# Elongation factor 4 (lepA) in Streptomyces albus [D6B086]

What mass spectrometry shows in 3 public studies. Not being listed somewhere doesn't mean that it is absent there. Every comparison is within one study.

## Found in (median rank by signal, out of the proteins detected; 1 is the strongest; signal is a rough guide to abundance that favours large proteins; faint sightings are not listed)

* cultured cells	#600 of 1700 (3 studies, 490 to 660)

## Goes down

* 1 copy of CYP119 vs control strain without CYP119 [Streptomyces albus cultures grown in test tubes for 1 day]: 1.6× (n=6)
* 3 copies of CYP119 vs control strain without CYP119 [Streptomyces albus cultures grown in test tubes for 1 day]: 1.5× (n=6)